PE 23:1

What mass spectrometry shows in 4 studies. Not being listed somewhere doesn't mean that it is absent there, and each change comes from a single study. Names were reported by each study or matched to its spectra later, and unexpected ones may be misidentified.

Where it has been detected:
- sciatic nerve (Mus musculus)  2 studies
- basal ganglia (Mus musculus)  2 studies
- cerebellum (Mus musculus)  2 studies
- hippocampus (Mus musculus)  2 studies
- hypothalamus (Mus musculus)  2 studies
- medulla (Mus musculus)  2 studies
- midbrain (Mus musculus)  2 studies
- pons (Mus musculus)  2 studies
- thalamus (Mus musculus)  2 studies
- dorsal root ganglion (Mus musculus)  1 study
- blood plasma (Mus musculus)  1 study
- cerebral cortex (Mus musculus)  1 study
- olfactory bulb (Mus musculus)  1 study

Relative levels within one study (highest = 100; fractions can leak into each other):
- Mus musculus: pons 100, thalamus 91, midbrain 87, hypothalamus 86, down to olfactory bulb 11

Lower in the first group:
- high-fat diet vs control diet, at 16 weeks — dorsal root ganglia of male C57BL/6 mice — 1.8x (n=10)